# Pseudomonas aeruginosa slt Putative soluble lytic transglycosylase

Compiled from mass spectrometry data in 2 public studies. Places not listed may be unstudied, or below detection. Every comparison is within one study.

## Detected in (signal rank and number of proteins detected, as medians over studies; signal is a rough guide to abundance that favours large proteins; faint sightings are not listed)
* cultured cells  rank 1400 of 3300 (2 studies, 1300 to 1500)

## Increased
* Pseudomonas aeruginosa UCBPP-PA14 cells in MOPS minimal medium | nutrient-replete growth vs 48 h nitrogen starvation | 2.5x (n=4)

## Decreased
* Pseudomonas aeruginosa UCBPP-PA14 cells in MOPS minimal medium | 24 h carbon starvation (after nitrogen starvation) vs 48 h nitrogen starvation | 2.7x (n=4)